## Cer 15:0;O2/26:1

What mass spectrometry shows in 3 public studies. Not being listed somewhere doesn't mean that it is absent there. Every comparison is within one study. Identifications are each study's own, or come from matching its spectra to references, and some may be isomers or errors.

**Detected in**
A375 cells (Homo sapiens)	1 study
liver (Mus musculus)	1 study

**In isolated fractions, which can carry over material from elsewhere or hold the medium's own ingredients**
skeletal muscle, mitochondria (Mus musculus)	1 study

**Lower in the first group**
vemurafenib-resistant vs parental, in human A375 melanoma cells: 2.2× (n=4)